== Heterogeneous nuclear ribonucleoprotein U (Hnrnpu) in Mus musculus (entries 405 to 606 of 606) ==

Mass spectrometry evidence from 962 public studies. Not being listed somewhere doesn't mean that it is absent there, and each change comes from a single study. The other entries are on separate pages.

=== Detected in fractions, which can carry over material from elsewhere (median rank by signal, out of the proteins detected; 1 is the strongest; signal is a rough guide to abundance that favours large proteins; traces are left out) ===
• liver, post-nuclear supernatant  #74 of 3800 (1 study)
• induced regulatory T cells, cell surface  #72 of 2400 (1 study)
• Neuro-2a cells, insoluble fraction  #43 of 800 (1 study)
• bone marrow-derived dendritic cells, phagosomes  #73 of 2300 (1 study)
• brain microvessels, microvascular fragments  #160 of 9100 (1 study)
• iKras PDAC cells, OOPS organic phase  #98 of 2600 (1 study)
• neocortex, 80S ribosomes  #92 of 2200 (1 study)
• J774 macrophages, light membranes  #110 of 3100 (1 study)
• stem cells, chromatin  #140 of 4300 (1 study)
• liver, extracellular matrix  #120 of 2800 (1 study)
• frontal cortex, synaptosomes  #120 of 3000 (1 study)
• embryonic tissues, ribosomes  #55 of 570 (1 study)
• splenic dendritic cells, intracellular compartment  #89 of 1500 (1 study)
• testis, 80S ribosomes  #88 of 1400 (1 study)
• heart left ventricle, soluble fraction  #150 of 3800 (1 study)
• liver, nuclear extract  #200 of 6500 (1 study)
• spinal cord, insoluble fraction  #160 of 3800 (1 study)
• primary hepatocytes, culture medium  #140 of 2900 (1 study)
• small intestinal epithelial cells, cytosol  #190 of 4900 (1 study)
• mesothelial cells, cytosol  #180 of 4200 (1 study)
• lung, nuclear extract  #240 of 7400 (1 study)
• AML12 cells, extracellular vesicles  #45 of 240 (1 study)
• cytotoxic T cells, culture medium  #96 of 1000 (1 study)
• hepatic stellate cells, cytosol  #170 of 3100 (1 study)
• liver, decellularized extracellular matrix  #36 of 140 (1 study)
• bone marrow neutrophils, neutrophil extracellular traps  #220 of 4600 (1 study)
• bone marrow, cytoplasm  #280 of 7300 (1 study)
• cortical neuron soma, soma  #250 of 5800 (1 study)
• pancreas, soluble fraction  #210 of 4000 (1 study)
• cerebellum, synaptic membranes  #190 of 3000 (1 study)
• cerebral cortex, synaptoneurosomes  #320 of 8600 (1 study)
• pancreas, extracellular matrix-enriched fraction  #120 of 1200 (1 study)
• pancreatic cancer cell lines, culture medium  #89 of 650 (1 study)
• embryonic fibroblasts, membranes  #220 of 3700 (1 study)
• cancer-associated fibroblasts, culture medium  #210 of 3400 (1 study)
• T-cell blasts, exosomes  #210 of 3100 (1 study)
• retina photoreceptor segments, photoreceptor segments  #210 of 3000 (1 study)
• bone marrow neutrophils, neutrophil extracellular traps (Mus musculus with SFTS virus)  #250 of 4200 (1 study)
• spleen, integral membranes  #190 of 2200 (1 study)
• kidney, nuclear extract  #360 of 7200 (1 study)
• lung, soluble fraction  #180 of 1900 (1 study)
• brain, synaptoneurosomes  #290 of 4300 (1 study)
• lung, insoluble fraction  #200 of 2000 (1 study)
• cortical neurons, membranes  #200 of 1900 (1 study)
• dental epithelium, nucleus  #230 of 2000 (1 study)
• heart, membranes  #360 of 4900 (1 study)
• macrophages, ribosomes  #190 of 1400 (1 study)
• 8661 pancreatic cancer cells, culture medium  #270 of 2600 (1 study)
• heart, decellularized extracellular matrix  #280 of 2600 (1 study)
• Neuro-2a cells, soluble fraction  #190 of 1300 (1 study)
• pancreatic ductal adenocarcinoma cells, integrin adhesion complexes  #110 of 420 (1 study)
• splenic dendritic cells, plasma membrane  #200 of 1400 (1 study)
• forebrain, ribosome-enriched fraction  #110 of 400 (1 study)
• dental epithelium, cytoplasm  #160 of 790 (1 study)
• cortical cultures, culture medium (Mus musculus with Human alphaherpesvirus 1)  #290 of 2600 (1 study)
• MIN6 cells, extracellular vesicles  #190 of 1100 (1 study)
• brown adipocytes, mitochondria  #330 of 3200 (1 study)
• cytotoxic T cells, extracellular vesicles  #230 of 1500 (1 study)
• GT1-7 cells, mitochondria  #350 of 3400 (1 study)
• primary hepatocytes, insoluble fraction  #280 of 2200 (1 study)
• kidney, extracted fraction  #290 of 2300 (1 study)
• brown adipose tissue, mitochondria  #400 of 4300 (1 study)
• RAW264.7 cells, exosomes  #170 of 790 (1 study)
• B16-F10 cells, protein aggregates  #230 of 1400 (1 study)
• cerebral cortex, synaptic fraction  #260 of 1700 (1 study)
• pancreatic cancer cells, culture medium  #330 of 2800 (1 study)
• C2C12 cells, cytoplasm  #540 of 6900 (1 study)
• RAW264.7 osteoclast-like cells, extracellular vesicles  #160 of 610 (1 study)
• RAW264.7 cells, extracellular vesicles  #200 of 930 (1 study)
• dermal microvascular endothelial cells, extracellular vesicles  #380 of 3300 (1 study)
• cortical cultures, culture medium  #330 of 2500 (1 study)
• embryonic stem cells, acid-extracted histones  #230 of 1200 (1 study)
• intestinal organoids, mitochondria  #360 of 2700 (1 study)
• MC3T3-E1 osteoblasts, extracellular vesicles  #180 of 650 (1 study)
• cerebral cortex, cytosol  #650 of 8200 (1 study)
• bone marrow-derived macrophages, culture medium  #250 of 1200 (1 study)
• T cells, extracellular vesicles  #180 of 620 (1 study)
• blood plasma, extracellular vesicles  #310 of 1700 (2 studies, 210 to 410)
• neocortex, polysomes  #350 of 2000 (1 study)
• reprogrammed hepatocytes, culture medium  #320 of 1700 (1 study)
• T-cell blasts, T-cell immunological synaptosomes  #460 of 3300 (1 study)
• striatum, synaptic membranes  #440 of 3000 (1 study)
• gonadal white adipocytes, culture medium  #700 of 6900 (1 study)
• liver, cytoplasm  #690 of 6600 (1 study)
• primary myoblasts, cytoplasm  #540 of 3800 (1 study)
• GT1-7 cells, light organelle pellet  #520 of 3500 (1 study)
• tail tendon, high salt/SDS extract  #300 of 1100 (1 study)
• brain, membranes  #550 of 3900 (3 studies, 230 to 640)
• gastrocnemius muscle, soluble fraction  #580 of 4300 (1 study)
• B16-F10 cells, extracellular vesicles  #350 of 1300 (1 study)
• hippocampus, cytosol  #860 of 7800 (1 study)
• tail tendon, soluble fraction  #500 of 2600 (1 study)
• RAW264.7 cells, phagosomes  #520 of 2800 (1 study)
• TKE2 cells, extracellular vesicles  #350 of 1200 (1 study)
• urinary bladder, integral membranes  #440 of 1800 (1 study)
• inferior colliculus, synaptosome-enriched P2 fraction  #720 of 4700 (1 study)
• Engelbreth-Holm-Swarm sarcoma, extracellular matrix  #440 of 1600 (1 study)
• hippocampus, synaptosomes  #780 of 4800 (3 studies, 750 to 1600)
• E0771 LM2 cells, plasma membrane  #660 of 3300 (1 study)
• MC3T3-E1 cells, matrix vesicles  #460 of 1600 (1 study)
• embryonic fibroblasts, cytoplasm  #510 of 2000 (1 study)
• prefrontal cortex, synaptic membranes  #640 of 3100 (1 study)
• skeletal muscle, insoluble fraction  #500 of 1800 (1 study)
• liver, membranes  #700 of 3500 (1 study)
• hippocampus, synaptic membranes  #710 of 2900 (1 study)
• brain and spinal cord, myelin  #900 of 4400 (1 study)
• cerebral cortex, synaptosomes  #1100 of 6400 (2 studies, 730 to 1500)
• skeletal muscle, soluble fraction  #780 of 3100 (1 study)
• 9091 pancreatic cancer cells, culture medium  #810 of 2700 (1 study)
• striatum, synaptosomes  #2000 of 7800 (1 study)

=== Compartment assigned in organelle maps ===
• nucleus  liver, RAW264.7 cells
• nucleus, non-chromatin  E14TG2a cells

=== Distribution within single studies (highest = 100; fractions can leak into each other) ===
• blastocyst 100, morula 23, 8-cell embryo 6, 4-cell embryo 5, down to metaphase II oocytes 1
• spleen 100, cerebellum 67, telencephalon 59, lung 56, down to heart 44
• thymus 100, spleen 60, lung 22, kidney 11
• blastocyst 100, morula 58, 8-cell embryo 43, 4-cell embryo 25, down to MII oocytes 11
• microglia 100, cultured microglia 19, BV-2 cells 16
• bone marrow 100, spleen 90, lung 86, large intestine 72, down to skeletal muscle 23
• paw skin 100, sciatic nerve 96, dorsal root ganglion 74, dorsal spinal cord 38
• fractions of neural stem cells: nucleus 100, cytosol 28, whole 25
• fractions of 4T1 cells: small extracellular vesicles 100, large extracellular vesicles 76, 2800 g pellet 51, blebbisomes 27, down to motile vesicles 2

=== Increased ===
• 8-cell embryo vs 4-cell embryo [mouse oocytes and preimplantation embryos]: 1.7-fold (n=3)
• trametinib plus nintedanib (3 days) vs untreated [secreted proteins in concentrated culture supernatant of mouse 9091 pancreatic cancer cells]: 2-fold (n=3)
• trametinib plus nintedanib (7 days) vs untreated [secreted proteins in concentrated culture supernatant of mouse 9091 pancreatic cancer cells]: 2.9-fold (n=3)
• angiotensin II infusion vs saline [aorta segments of adult male Apoe-/- mice]: 1.7-fold (n=48)
• angiotensin II infusion vs saline [aorta segments of adult male Ldlr-/- mice]: 1.8-fold (n=48)
• blastocyst vs full-grown oocyte [blastocysts from C57BL/6J female x PWK/PhJ male mice, cultured in vitro from 8-cell embryos vs full-grown oocytes of C57BL/6J female mice]: 29-fold (n=2)
• 12 weeks high-fat diet vs chow diet, in wild type [brown adipose tissue of mice]: 1.9-fold (n=4)
• sorafenib vs DMSO [C2C12 mouse myotubes]: 1.6-fold (n=3)
• neonatal vs normal-hearing adult [cochleae of male BALB/c mice vs cochleae of adult male BALB/c mice]: 2.3-fold (n=3)
• RAPIDASH eluate vs sucrose cushion pellet [ribosome-associated proteins enriched by RAPIDASH from mouse E14 embryonic stem cells vs ribosome-containing sucrose cushion pellet from mouse E14 embryonic stem cells]: 1.6-fold (n=3)
• 8 weeks high-fat diet vs 8 weeks regular chow [epididymal visceral white adipose tissue of mice]: 2.1-fold (n=5)
• 4 weeks high-fat diet then 4 weeks chow vs 8 weeks regular chow [epididymal visceral white adipose tissue of mice]: 2.2-fold (n=5)
• unilateral ureteral obstruction vs sham operation [kidney of adult mice]: 1.9-fold (n=5)
• DEN-induced tumor vs saline-treated liver [mitochondria isolated from liver of adult C3H/HeJ mice]: 3-fold (n=8)
• DEN-induced tumor vs nontumor tissue of DEN-treated mice [mitochondria isolated from liver of adult C3H/HeJ mice]: 2.3-fold (n=9)
• MYC-driven hepatocellular carcinoma (MYC on) vs normal liver (MYC off) [liver of LAP-tTA/tetO-MYC mice]: 6.8-fold (n=9)
• 4F mini-oocytes (day 21) vs in vivo fully grown oocytes [oocyte-like cells (mini-oocytes) induced in culture from mouse embryonic stem cells vs fully grown oocytes collected from ovaries of mice]: 8.6-fold (n=3)
• 8F mini-oocytes (day 21) vs in vivo fully grown oocytes [oocyte-like cells (mini-oocytes) induced in culture from mouse embryonic stem cells vs fully grown oocytes collected from ovaries of mice]: 5.7-fold (n=3)
• morula vs 8-cell embryo [mouse oocytes and pre-implantation embryos, zona pellucida removed]: 3.7-fold (n=2)
• 24 h 2D culture of primary hepatocytes vs whole liver [primary hepatocytes isolated from liver of adult male C57BL/6NTac mice and 2D-cultured vs liver of adult male C57BL/6NTac mice]: 2.3-fold (n=8)
• Pkp2 conditional knockout vs control [right ventricle of mice]: 1.5-fold (n=5)

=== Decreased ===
• low-quality vs standard-quality feeder layer, medium at 6 h [conditioned medium of lethally irradiated mouse 3T3-J2 fibroblast feeder cells]: 8-fold (n=3)
• low-quality vs standard-quality feeder layer, medium at 16 h [conditioned medium of lethally irradiated mouse 3T3-J2 fibroblast feeder cells]: 2.3-fold (n=3)
• LPS + IL-4 stimulation vs naive [primary B cells from mouse lymph nodes, activated in culture]: 1.8-fold (n=3)
• Compound 27 Elovl1 inhibitor (5 days) vs vehicle [cytoplasmic fraction of bone marrow cells from INR leukemic mice co-cultured with bone marrow endothelial cells]: 1.5-fold (n=3)
• 4 weeks vs 1 week of age [brain of C57BL/6J mice]: 1.5-fold (n=9)
• interferon gamma vs untreated [cultured Kras-driven mouse cancer cells (PMXS vector control line)]: 1.4-fold (n=3)
• CD3/CD28 activation for 48 h vs non-stimulated, empty vector [primary CD4+ T cells from mice transduced with an empty vector]: 1.6-fold (n=4)
• cycloheximide (12 h) vs untreated (12 h) [cultured early preimplantation embryos of mice]: 2-fold (n=2)
• high-fat diet-induced obesity vs chow-fed control [inguinal white adipose tissue of adult male C57BL/6J mice]: 1.9-fold (n=5)
• differentiated enterocyte-like state (Wnt inhibition with IWP-2) vs crypt-like state (Wnt stimulation with CHIR99021) [mini-gut organoids grown from mouse Lgr5+ intestinal stem cells in Matrigel]: 1.6-fold (n=3)
• differentiated (Wnt inhibition, IWP-2) vs crypt-like (Wnt stimulation, CHIR99021) [mini-gut organoids grown in Matrigel from mouse Lgr5+ intestinal stem cells]: 1.6-fold (n=3)
• 4 weeks vs 1 week of age [kidney of C57BL/6J mice]: 1.7-fold (n=10)
• postnatal day 1 vs embryonic day 15.5, wild type [whole lenses of postnatal day 1 C57BL/6J mice vs whole lenses of embryonic day 15.5 C57BL/6J mice]: 1.4-fold (n=3)
• postnatal day 30 vs postnatal day 1, wild type [whole lenses of postnatal day 30 C57BL/6J mice vs whole lenses of postnatal day 1 C57BL/6J mice]: 1.7-fold (n=3)
• bleomycin vs saline, in Vcan heterozygous mice [lung tissue of mice]: 1.7-fold (n=3)
• day 21 vs day 7 of osteogenic differentiation [matrix vesicles isolated from extracellular matrix of MC3T3-E1 mouse osteoblast cultures]: 1.8-fold (n=3)
• postnatal day 5 vs day 2 [oocytes isolated from mouse ovaries]: 2.1-fold (n=6)
• postnatal day 15 vs day 10 [oocytes isolated from mouse ovaries]: 3.2-fold (n=6)
• postnatal day 21 vs day 15 [oocytes isolated from mouse ovaries]: 1.7-fold (n=6)
• metaphase I vs germinal vesicle stage [fully grown oocytes of adult mice]: 4.8-fold (n=2)

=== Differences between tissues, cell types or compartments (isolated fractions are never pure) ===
• big EVs vs small EVs [Mus musculus 4T1 cells]: 3.6-fold lower (n=3)
• MoVes vs small EVs [extracellular vesicles from mouse 4T1 breast cancer cells]: 35-fold lower (n=3)
• MoVes vs large EVs [extracellular vesicles from mouse 4T1 breast cancer cells]: 34-fold lower (n=3)
• MDVs vs parental mitochondria, PINK1 knockout [Mus musculus brain]: 7.7-fold higher (n=3)
• isolated brain endothelial cells vs full brain tissue [Mus musculus]: 2.8-fold higher (n=4)
• cerebellum vs hippocampus, males [Mus musculus synaptic membranes]: 3-fold higher (n=4)
• cerebellum vs frontal cortex [Mus musculus]: 1.5-fold higher (n=8)
• dentate gyrus granule cells vs CA pyramidal cells [Mus musculus]: 2.6-fold higher (n=2)
• dorsal spinal cord vs dorsal root ganglia [Mus musculus]: 1.9-fold lower (n=6)
• crypt region (Paneth cell-enriched) vs smooth muscle [laser-capture microdissected regions of mouse small intestine]: 1.6-fold higher (n=3)
• kidney vs liver, ZT4 [Mus musculus nuclear extract]: 1.9-fold lower (n=3)
• lung vs kidney [Mus musculus]: 1.8-fold higher (n=3)
• lung vs liver [Mus musculus membranes]: 1.8-fold higher (n=3)
• lung vs liver, ZT7 [Mus musculus nuclear extract]: 1.5-fold lower (n=3)
• nucleus vs whole cell input [mouse neural stem cells]: 4.1-fold higher (n=4)
• nucleus vs cytosol [mouse neural stem cells]: 3.5-fold higher (n=4)
• sorted mast cells vs total peritoneal exudate cells [Mus musculus]: 1.9-fold lower (n=6)
• outer nuclear layer vs photoreceptor segments, in control mice [Mus musculus]: 7.3-fold higher (n=6)
• TIS vs parental cell lysate [Mus musculus T-cell blasts]: 7.1-fold lower (n=3)
• exosomes vs parental cell lysate [Mus musculus T-cell blasts]: 1.6-fold lower (n=3)
• TIS vs parental cell lysate [Mus musculus T-cell blasts]: 1.6-fold lower (n=3)
• exosomes vs parental cell lysate [Mus musculus T-cell blasts]: 2.1-fold lower (n=3)

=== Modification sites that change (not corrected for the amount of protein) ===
• S2 phosphorylation (Q8VEK3): MEK inhibitor vs DMSO [mouse Ba/F3 pro-B cells expressing JAK2 V617F]: quantified only in DMSO (n=4)
• S247 phosphorylation (Q8VEK3): EPO vs untreated, wild-type JAK2 [mouse Ba/F3 pro-B cells expressing JAK2]: 1.6-fold lower (n=4)
• S247 phosphorylation (Q8VEK3): ruxolitinib and EPO vs EPO alone, wild-type JAK2 [mouse Ba/F3 pro-B cells expressing JAK2]: 1.9-fold higher (n=4)
• S247 phosphorylation (Q8VEK3): MEK inhibitor vs DMSO [mouse Ba/F3 pro-B cells expressing JAK2 V617F]: 3.6-fold higher (n=4)
• S247 phosphorylation (Q8VEK3): hepatocyte Lkb1 knockout vs wild type, fasted [liver of adult male fasted mice with inducible hepatocyte-specific Lkb1 deletion or Cre-negative Lkb1 flox littermate controls]: quantified only in WT fasted (n=4)
• S247 phosphorylation (Q8VEK3): 450 mOsm/l medium vs 350 mOsm/l control, both at 37 °C [quiescent primary lung fibroblasts from mice, grown to confluence in culture]: 1.3-fold higher (n=2)
• S26 phosphorylation (Q8VEK3): Dp1Tyb (three Dyrk1a copies) vs Dp1Tyb with Dyrk1a reduced to two copies [embryonic hearts of E13.5 mice]: 1.4-fold higher (n=5)
• S3 phosphorylation (Q8VEK3): JAK2 V617F vs wild-type JAK2, both untreated [mouse Ba/F3 pro-B cells expressing JAK2]: quantified only in WT untreated (n=4)
• S4 phosphorylation (Q8VEK3): chronic insulin vs untreated, both insulin-stimulated [mouse 3T3-L1 adipocytes differentiated in culture]: 1.5-fold lower (n=4)
• S4 phosphorylation (Q8VEK3): antimycin A vs untreated, both insulin-stimulated [mouse 3T3-L1 adipocytes differentiated in culture]: 1.8-fold lower (n=4)
• S4 phosphorylation (Q8VEK3): ErbB2 knock-in with ERRα knockout vs wild type [hearts of 15-week-old male FVB mice]: 2.1-fold higher (n=5)
• S4 phosphorylation (Q8VEK3): Fgfr2 lacking exon 18 overexpression vs GFP [mouse NMuMG mammary epithelial cells stably expressing the indicated construct]: 1.6-fold lower (n=4)
• S561 phosphorylation (Q8VEK3): etoposide (0.5 µM, 4 h) vs untreated [mouse embryonic stem cells grown in SILAC medium]: 1.6-fold higher (n=2)
• S58 phosphorylation (Q8VEK3): quizartinib (24 h) vs untreated [mouse Ba/F3 cells expressing FLT3-ITD with the insertion in the juxtamembrane domain]: 1.9-fold higher (n=4)
• S58 phosphorylation (Q8VEK3): etoposide (0.5 µM, 4 h) vs untreated [mouse embryonic stem cells grown in SILAC medium]: 2.6-fold higher (n=2)
• S58 phosphorylation (Q8VEK3): high KCl (56 mM, 5 min) vs low KCl (5.6 mM, 5 min) [cultured hippocampal neurons from mouse embryos (DIV21)]: 1.6-fold higher (n=4)
• S58 phosphorylation (Q8VEK3): 32 °C vs 37 °C, both in 350 mOsm/l medium [quiescent primary lung fibroblasts from mice, grown to confluence in culture]: 1.6-fold lower (n=2)
• S58 phosphorylation (Q8VEK3): day 3 vs day 1 after plating, Erk1 R84H [mouse NIH3T3 cell clones stably expressing human Erk1]: 2.4-fold higher (n=3)